== I79_014984 (Squamous cell carcinoma antigen recognized by T-cells 3), Cricetulus griseus [G3HVJ5] ==

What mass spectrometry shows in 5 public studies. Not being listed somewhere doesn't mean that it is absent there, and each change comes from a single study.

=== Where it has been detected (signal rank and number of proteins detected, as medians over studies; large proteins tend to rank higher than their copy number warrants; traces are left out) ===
- CHO-K1 cells: rank 660 of 4400 (3 studies, 650 to 960)
- CHO-K1GS cells: rank 700 of 4700 (1 study)
- V79 cells: rank 1300 of 2200 (1 study)

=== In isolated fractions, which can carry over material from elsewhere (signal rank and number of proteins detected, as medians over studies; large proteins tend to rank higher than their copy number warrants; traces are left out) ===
- CHO cells, subcellular fractions pooled: rank 1300 of 4600 (1 study)